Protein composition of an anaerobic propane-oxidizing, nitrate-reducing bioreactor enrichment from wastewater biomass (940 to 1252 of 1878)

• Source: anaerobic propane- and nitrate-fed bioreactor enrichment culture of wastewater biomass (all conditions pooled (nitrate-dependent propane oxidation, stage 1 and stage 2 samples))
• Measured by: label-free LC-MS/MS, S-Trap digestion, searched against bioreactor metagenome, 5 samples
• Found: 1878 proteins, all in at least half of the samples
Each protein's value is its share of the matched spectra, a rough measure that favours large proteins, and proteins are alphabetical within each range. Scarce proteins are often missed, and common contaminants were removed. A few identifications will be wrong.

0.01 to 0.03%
id	description
concoct_bins.tsv.003_00063	hypothetical protein
concoct_bins.tsv.003_01210	60 kDa chaperonin
concoct_bins.tsv.003_01517	hypothetical protein
concoct_bins.tsv.003_01562	hypothetical protein
concoct_bins.tsv.003_02467	hypothetical protein
concoct_bins.tsv.005_00316	hypothetical protein
concoct_bins.tsv.005_01315	hypothetical protein
concoct_bins.tsv.005_02881	hypothetical protein
concoct_bins.tsv.005_02882	Cell division protein FtsA
concoct_bins.tsv.005_02982	Pyruvate, phosphate dikinase
concoct_bins.tsv.005_03051	NAD(P)-specific glutamate dehydrogenase
concoct_bins.tsv.005_03231	Elongation factor Ts
concoct_bins.tsv.005_03252	Nucleoside diphosphate kinase
concoct_bins.tsv.005_05146	hypothetical protein
concoct_bins.tsv.005_08200	Outer membrane protein assembly factor BamA
concoct_bins.tsv.007_00112	Carbon monoxide dehydrogenase medium chain
concoct_bins.tsv.007_01613	Outer membrane protein W
concoct_bins.tsv.026_00068	Biotin synthase
concoct_bins.tsv.026_00116	Diaminopimelate epimerase
concoct_bins.tsv.026_00132	Sulfur carrier protein CysO
concoct_bins.tsv.026_00234	Ammonia channel
concoct_bins.tsv.026_00262	3-oxoacyl-[acyl-carrier-protein] synthase 2
concoct_bins.tsv.026_00291	hypothetical protein
concoct_bins.tsv.026_00311	Cytosol aminopeptidase
concoct_bins.tsv.026_00324	Phosphoribosylformylglycinamidine synthase subunit PurL
concoct_bins.tsv.026_00408	Phosphate-binding protein PstS
concoct_bins.tsv.026_00463	Cell division protein SepF
concoct_bins.tsv.026_00513	Methyl-accepting chemotaxis protein McpA
concoct_bins.tsv.026_00525	hypothetical protein
concoct_bins.tsv.026_00599	Acetolactate synthase large subunit
concoct_bins.tsv.026_00602	2,3-dimethylmalate dehydratase large subunit
concoct_bins.tsv.026_00639	D-ornithine 4,5-aminomutase subunit beta
concoct_bins.tsv.026_00645	Amidophosphoribosyltransferase
concoct_bins.tsv.026_00667	30S ribosomal protein S11
concoct_bins.tsv.026_00671	Methionine aminopeptidase 1
concoct_bins.tsv.026_00674	50S ribosomal protein L15
concoct_bins.tsv.026_00676	30S ribosomal protein S5
concoct_bins.tsv.026_00711	Transcription termination/antitermination protein NusG
concoct_bins.tsv.026_00779	3-oxoacyl-[acyl-carrier-protein] reductase FabG
concoct_bins.tsv.026_00832	DNA-binding protein HU
concoct_bins.tsv.026_00836	Foldase protein PrsA
concoct_bins.tsv.026_00863	hypothetical protein
concoct_bins.tsv.026_00947	hypothetical protein
concoct_bins.tsv.026_00949	hypothetical protein
concoct_bins.tsv.026_00955	hypothetical protein
concoct_bins.tsv.026_01001	30S ribosomal protein S6
concoct_bins.tsv.026_01032	Chemotaxis protein CheW
concoct_bins.tsv.026_01036	Agmatinase
concoct_bins.tsv.026_01093	hypothetical protein
concoct_bins.tsv.026_01094	UDP-N-acetylgalactosamine-undecaprenyl-phosphate N-acetylgalactosaminephosphotransferase
concoct_bins.tsv.026_01194	hypothetical protein
concoct_bins.tsv.026_01195	hypothetical protein
concoct_bins.tsv.026_01205	GTP 3',8-cyclase
concoct_bins.tsv.026_01225	Apulose-4-phosphate transketolase subunit A
concoct_bins.tsv.026_01255	Crotonyl-CoA hydratase
concoct_bins.tsv.026_01286	Glutamine--fructose-6-phosphate aminotransferase [isomerizing]
concoct_bins.tsv.026_01290	hypothetical protein
concoct_bins.tsv.026_01326	hypothetical protein
concoct_bins.tsv.026_01417	hypothetical protein
concoct_bins.tsv.026_01442	Valine--tRNA ligase
concoct_bins.tsv.026_01568	Probable ABC transporter phosphonate/phosphite binding protein PhnD2
concoct_bins.tsv.026_01580	GMP synthase [glutamine-hydrolyzing]
concoct_bins.tsv.026_01628	hypothetical protein
concoct_bins.tsv.026_01765	Cobalt-factor III methyltransferase
concoct_bins.tsv.026_01874	Transcriptional regulator MraZ
concoct_bins.tsv.026_01979	hypothetical protein
concoct_bins.tsv.026_02087	Aspartate--tRNA ligase
concoct_bins.tsv.026_02089	Thioredoxin 1
concoct_bins.tsv.026_02194	Probable glycine dehydrogenase (decarboxylating) subunit 1
concoct_bins.tsv.026_02227	Dihydroorotate dehydrogenase B (NAD(+)), electron transfer subunit homolog
concoct_bins.tsv.026_02228	Glutamate synthase
concoct_bins.tsv.026_02238	Arginine repressor
concoct_bins.tsv.026_02266	Tryptophan--tRNA ligase
concoct_bins.tsv.026_02281	hypothetical protein
concoct_bins.tsv.026_02339	hypothetical protein
concoct_bins.tsv.026_02357	Arylesterase
concoct_bins.tsv.026_02431	Histidinol dehydrogenase
concoct_bins.tsv.026_02437	Chemotaxis protein PomA
concoct_bins.tsv.030_sub_01929	hypothetical protein
concoct_bins.tsv.030_sub_05612	hypothetical protein
concoct_bins.tsv.038_01342	Glucose starvation-inducible protein B
concoct_bins.tsv.053_00183	Dihydrolipoyllysine-residue succinyltransferase component of 2-oxoglutarate dehydrogenase complex
concoct_bins.tsv.053_00854	Polyribonucleotide nucleotidyltransferase
concoct_bins.tsv.053_01638	Pyridoxal 5'-phosphate synthase subunit PdxS
concoct_bins.tsv.053_01955	Respiratory nitrate reductase 1 alpha chain
concoct_bins.tsv.053_02180	hypothetical protein
concoct_bins.tsv.053_02600	Oligosaccharides import ATP-binding protein MsmX
concoct_bins.tsv.054_00225	Vitamin B12 transporter BtuB
concoct_bins.tsv.054_01126	hypothetical protein
concoct_bins.tsv.054_02248	60 kDa chaperonin
concoct_bins.tsv.055_02081	hypothetical protein
concoct_bins.tsv.055_10413	DNA-binding protein HU
concoct_bins.tsv.063_02382	hypothetical protein
concoct_bins.tsv.071_sub_04784	hypothetical protein
concoct_bins.tsv.101_00036	Cytochrome b6-f complex iron-sulfur subunit
concoct_bins.tsv.101_00038	hypothetical protein
concoct_bins.tsv.101_00126	hypothetical protein
concoct_bins.tsv.101_00160	Autoinducer 2-binding protein LsrB
concoct_bins.tsv.101_00177	hypothetical protein
concoct_bins.tsv.101_00230	hypothetical protein
concoct_bins.tsv.101_00313	Polyphosphate:ADP phosphotransferase
concoct_bins.tsv.101_00339	hypothetical protein
concoct_bins.tsv.101_00512	Ribulokinase
concoct_bins.tsv.101_00529	Oligopeptide transport ATP-binding protein OppD
concoct_bins.tsv.101_00550	hypothetical protein
concoct_bins.tsv.101_00600	Long-chain-fatty-acid--CoA ligase
concoct_bins.tsv.101_00641	Probable peptidyl-prolyl cis-trans isomerase
concoct_bins.tsv.101_00679	Adenosylhomocysteinase
concoct_bins.tsv.101_00680	S-adenosylmethionine synthase
concoct_bins.tsv.101_00747	Beta sliding clamp
concoct_bins.tsv.101_00757	Toxin-antitoxin biofilm protein TabA
concoct_bins.tsv.101_00815	Rhamnulose-1-phosphate aldolase
concoct_bins.tsv.101_00835	hypothetical protein
concoct_bins.tsv.101_00932	L-lactate dehydrogenase
concoct_bins.tsv.101_01190	Fructose-1,6-bisphosphatase class 3
concoct_bins.tsv.101_01201	hypothetical protein
concoct_bins.tsv.101_01252	hypothetical protein
concoct_bins.tsv.101_01253	hypothetical protein
concoct_bins.tsv.101_01312	10 kDa chaperonin
concoct_bins.tsv.101_01434	Urocanate hydratase
concoct_bins.tsv.101_01440	2-oxoglutarate oxidoreductase subunit KorB
concoct_bins.tsv.101_01565	hypothetical protein
concoct_bins.tsv.101_01575	NAD/NADP-dependent betaine aldehyde dehydrogenase
concoct_bins.tsv.101_01833	DNA-directed RNA polymerase subunit beta
concoct_bins.tsv.101_01841	50S ribosomal protein L4
concoct_bins.tsv.101_01863	30S ribosomal protein S13
concoct_bins.tsv.101_01865	30S ribosomal protein S4
concoct_bins.tsv.101_01866	DNA-directed RNA polymerase subunit alpha
concoct_bins.tsv.101_01869	50S ribosomal protein L13
concoct_bins.tsv.101_01944	Proline dehydrogenase 1
concoct_bins.tsv.101_02018	Aspartate carbamoyltransferase catalytic subunit
concoct_bins.tsv.101_02196	hypothetical protein
concoct_bins.tsv.101_02248	Ornithine aminotransferase
concoct_bins.tsv.101_02393	hypothetical protein
concoct_bins.tsv.101_02404	hypothetical protein
concoct_bins.tsv.101_02419	Probable glycine dehydrogenase (decarboxylating) subunit 1
concoct_bins.tsv.101_02445	hypothetical protein
concoct_bins.tsv.101_02485	Putative glutamate--cysteine ligase 2
concoct_bins.tsv.101_02494	Adenylosuccinate synthetase
concoct_bins.tsv.101_02498	hypothetical protein
concoct_bins.tsv.101_02568	hypothetical protein
concoct_bins.tsv.101_02604	hypothetical protein
concoct_bins.tsv.101_02607	NADPH-Fe(3+) oxidoreductase subunit alpha
concoct_bins.tsv.101_02646	hypothetical protein
concoct_bins.tsv.101_02702	hypothetical protein
concoct_bins.tsv.101_02724	hypothetical protein
concoct_bins.tsv.101_02783	Pyrophosphate--fructose 6-phosphate 1-phosphotransferase
concoct_bins.tsv.101_02834	hypothetical protein
concoct_bins.tsv.101_02974	2,3-bisphosphoglycerate-independent phosphoglycerate mutase
concoct_bins.tsv.101_03071	hypothetical protein
concoct_bins.tsv.101_03079	50S ribosomal protein L19
concoct_bins.tsv.101_03084	Dihydrolipoyllysine-residue acetyltransferase component of pyruvate dehydrogenase complex
concoct_bins.tsv.101_03137	Carbon monoxide dehydrogenase medium chain
concoct_bins.tsv.101_03141	4-hydroxybenzoyl-CoA reductase subunit alpha
concoct_bins.tsv.101_03217	hypothetical protein
concoct_bins.tsv.101_03261	Oligoendopeptidase F, plasmid
concoct_bins.tsv.101_03269	Succinate dehydrogenase flavoprotein subunit
concoct_bins.tsv.101_03293	Isocitrate dehydrogenase
concoct_bins.tsv.101_03315	hypothetical protein
concoct_bins.tsv.101_03363	Peptidyl-lysine N-acetyltransferase Pat
concoct_bins.tsv.101_03408	hypothetical protein
concoct_bins.tsv.101_03411	Ribosome-recycling factor
concoct_bins.tsv.101_03414	Fructose-1,6-bisphosphatase class 2
concoct_bins.tsv.101_03730	Biotin carboxylase
concoct_bins.tsv.101_03745	2-aminoadipate transaminase
concoct_bins.tsv.101_03849	hypothetical protein
concoct_bins.tsv.101_03860	hypothetical protein
concoct_bins.tsv.101_03871	hypothetical protein
concoct_bins.tsv.101_03915	hypothetical protein
concoct_bins.tsv.101_03934	hypothetical protein
concoct_bins.tsv.101_03972	Asparagine--tRNA ligase
concoct_bins.tsv.101_04017	hypothetical protein
concoct_bins.tsv.101_04144	hypothetical protein
concoct_bins.tsv.101_04175	Aldehyde-alcohol dehydrogenase
concoct_bins.tsv.101_04198	Glucose-1-phosphate adenylyltransferase
concoct_bins.tsv.101_04256	hypothetical protein
concoct_bins.tsv.106_00459	hypothetical protein
concoct_bins.tsv.106_01551	hypothetical protein
concoct_bins.tsv.135_00505	hypothetical protein
concoct_bins.tsv.139_sub_00268	Vitamin B12 transporter BtuB
concoct_bins.tsv.139_sub_00864	SusD-like protein P38
concoct_bins.tsv.139_sub_00972	TonB-dependent receptor SusC
concoct_bins.tsv.139_sub_01336	hypothetical protein
concoct_bins.tsv.139_sub_01914	hypothetical protein
concoct_bins.tsv.139_sub_02096	TonB-dependent receptor P26
concoct_bins.tsv.139_sub_02177	Adenine deaminase
concoct_bins.tsv.146_02716	Pyrophosphate--fructose 6-phosphate 1-phosphotransferase
maxbin_bins.tsv.017_00592	Tol-Pal system protein TolQ
maxbin_bins.tsv.017_01421	Elongation factor Tu
maxbin_bins.tsv.017_03144	hypothetical protein
maxbin_bins.tsv.017_03145	Type 3 secretion system secretin
maxbin_bins.tsv.038_00119	hypothetical protein
maxbin_bins.tsv.041_03359	Leucine-, isoleucine-, valine-, threonine-, and alanine-binding protein
maxbin_bins.tsv.041_03644	Elongation factor Tu
maxbin_bins.tsv.042_sub_00335	Uncharacterized protein HI_0131
maxbin_bins.tsv.042_sub_00576	Uncharacterized protein Rv1488
maxbin_bins.tsv.042_sub_00589	hypothetical protein
maxbin_bins.tsv.042_sub_01354	Respiratory nitrate reductase 1 alpha chain
maxbin_bins.tsv.042_sub_01881	Dodecin
maxbin_bins.tsv.042_sub_03472	Polyribonucleotide nucleotidyltransferase
maxbin_bins.tsv.066_sub_00089	hypothetical protein
maxbin_bins.tsv.066_sub_00173	hypothetical protein
maxbin_bins.tsv.066_sub_02013	hypothetical protein
maxbin_bins.tsv.066_sub_02248	Respiratory nitrate reductase 1 alpha chain
maxbin_bins.tsv.066_sub_02341	hypothetical protein
maxbin_bins.tsv.086_sub_00568	hypothetical protein
maxbin_bins.tsv.086_sub_00574	Nitrate reductase alpha subunit
maxbin_bins.tsv.086_sub_02852	hypothetical protein
maxbin_bins.tsv.086_sub_04498	hypothetical protein
maxbin_bins.tsv.086_sub_04501	hypothetical protein
metabat_bins_sens.tsv.055_00296	hypothetical protein
metabat_bins_sens.tsv.055_00466	hypothetical protein
metabat_bins_sens.tsv.055_03499	hypothetical protein
metabat_bins_sens.tsv.055_03837	hypothetical protein
metabat_bins_sens.tsv.055_06386	hypothetical protein
metabat_bins_sens.tsv.063_sub_01648	hypothetical protein
metabat_bins_sens.tsv.074_03690	hypothetical protein
metabat_bins_sens.tsv.083_sub_04972	hypothetical protein
metabat_bins_sens.tsv.116_sub_00570	hypothetical protein
metabat_bins_sens.tsv.116_sub_02719	Leucine-, isoleucine-, valine-, threonine-, and alanine-binding protein
metabat_bins_sspec.tsv.107_00099	hypothetical protein
metabat_bins_sspec.tsv.107_00679	Periplasmic dipeptide transport protein
metabat_bins_sspec.tsv.107_01062	Pyridoxal 5'-phosphate synthase subunit PdxS
metabat_bins_sspec.tsv.107_02615	Quinohemoprotein alcohol dehydrogenase ADH-IIG
metabat_bins_sspec.tsv.107_02758	DNA-binding protein HU
metabat_bins_sspec.tsv.107_03496	hypothetical protein
metabat_bins_sspec.tsv.107_03924	hypothetical protein
rosella_bins.tsv.029_02877	hypothetical protein
rosella_bins.tsv.029_03030	Multiple sugar-binding periplasmic protein SbpA
rosella_bins.tsv.057_sub_00106	DNA-binding protein HU-beta
rosella_bins.tsv.057_sub_00363	Probable lipoprotein YiaD
rosella_bins.tsv.057_sub_00545	Glutathione-binding protein GsiB
rosella_bins.tsv.057_sub_01543	hypothetical protein
rosella_bins.tsv.057_sub_02320	Nitrite reductase
rosella_bins.tsv.057_sub_02400	Acetoin:2,6-dichlorophenolindophenol oxidoreductase subunit alpha
rosella_bins.tsv.057_sub_02401	Acetoin:2,6-dichlorophenolindophenol oxidoreductase subunit beta
rosella_bins.tsv.057_sub_03026	Catalase-peroxidase
rosella_bins.tsv.057_sub_03251	hypothetical protein
rosella_bins.tsv.057_sub_03414	hypothetical protein
rosella_bins.tsv.057_sub_04458	50S ribosomal protein L9
unbin_107644	Outer membrane protein A
unbin_110228	Putative amino-acid ABC transporter-binding protein YhdW
unbin_139016	Tryptophan synthase beta chain
unbin_142867	hypothetical protein
unbin_15024	hypothetical protein
unbin_152235	Putative amino-acid ABC transporter-binding protein YhdW
unbin_161969	Nitrous-oxide reductase
unbin_165704	hypothetical protein
unbin_176278	Membrane lipoprotein TmpC
unbin_176373	hypothetical protein
unbin_204511	hypothetical protein
unbin_277257	Periplasmic dipeptide transport protein
unbin_36080	(R)-phenyllactate dehydratase activator
unbin_36130	Outer membrane transporter protein TsaT
unbin_361664	Monocarboxylate 2-oxoacid-binding periplasmic protein all3028
unbin_373136	hypothetical protein
unbin_380464	hypothetical protein
unbin_391054	hypothetical protein
unbin_391055	hypothetical protein
unbin_39691	hypothetical protein
unbin_39693	hypothetical protein
unbin_402253	hypothetical protein
unbin_411009	Leu/Ile/Val-binding protein homolog 3
unbin_416037	Anti-sigma-B factor antagonist
unbin_419783	Alpha-keto acid-binding periplasmic protein TakP
unbin_434369	hypothetical protein
unbin_452201	Type IV pilus biogenesis and competence protein PilQ
unbin_452807	hypothetical protein
unbin_456287	hypothetical protein
unbin_466235	hypothetical protein
unbin_466880	Quinohemoprotein alcohol dehydrogenase
unbin_475252	hypothetical protein
unbin_47714	Integration host factor subunit beta
unbin_48821	Succinyl-diaminopimelate desuccinylase
unbin_50368	hypothetical protein
vamb_bins.tsv.100_00576	Peptidoglycan-associated lipoprotein
vamb_bins.tsv.100_01056	Vitamin B12 transporter BtuB
vamb_bins.tsv.100_01146	hypothetical protein
vamb_bins.tsv.100_01442	hypothetical protein
vamb_bins.tsv.100_01456	Putative septation protein SpoVG
vamb_bins.tsv.100_01947	Isopenicillin N epimerase
vamb_bins.tsv.100_02951	Superoxide dismutase
vamb_bins.tsv.100_03067	hypothetical protein
vamb_bins.tsv.270_00437	hypothetical protein
vamb_bins.tsv.270_02182	Leucine-, isoleucine-, valine-, threonine-, and alanine-binding protein
vamb_bins.tsv.270_03206	hypothetical protein
vamb_bins.tsv.271_sub_00035	hypothetical protein
vamb_bins.tsv.271_sub_00064	Succinyl-diaminopimelate desuccinylase
vamb_bins.tsv.271_sub_00342	hypothetical protein
vamb_bins.tsv.271_sub_00397	DNA polymerase IV
vamb_bins.tsv.271_sub_00417	hypothetical protein
vamb_bins.tsv.271_sub_00476	hypothetical protein
vamb_bins.tsv.271_sub_00499	Carbon dioxide-concentrating mechanism protein CcmK homolog 2
vamb_bins.tsv.271_sub_00500	hypothetical protein
vamb_bins.tsv.271_sub_00620	Anaerobic glycerol-3-phosphate dehydrogenase subunit A
vamb_bins.tsv.271_sub_00739	Dissimilatory sulfite reductase
vamb_bins.tsv.271_sub_01529	Putative pyridoxal phosphate-dependent acyltransferase
vamb_bins.tsv.271_sub_01720	3-oxoacyl-[acyl-carrier-protein] reductase FabG
vamb_bins.tsv.271_sub_01814	Aconitate hydratase A
vamb_bins.tsv.271_sub_02093	Oligosaccharides import ATP-binding protein MsmX
vamb_bins.tsv.271_sub_02187	Citrate synthase 2
vamb_bins.tsv.271_sub_02259	Aminopeptidase YpdF
vamb_bins.tsv.271_sub_02409	hypothetical protein
vamb_bins.tsv.271_sub_02530	Bifunctional protein FolD
vamb_bins.tsv.271_sub_02648	50S ribosomal protein L6
vamb_bins.tsv.271_sub_02899	hypothetical protein
vamb_bins.tsv.271_sub_03025	hypothetical protein
vamb_bins.tsv.271_sub_03084	hypothetical protein
vamb_bins.tsv.271_sub_03117	hypothetical protein
vamb_bins.tsv.271_sub_03272	hypothetical protein
vamb_bins.tsv.271_sub_03367	Polyphosphate:AMP/ADP phosphotransferase
vamb_bins.tsv.271_sub_03483	Elongation factor G
vamb_bins.tsv.271_sub_03533	hypothetical protein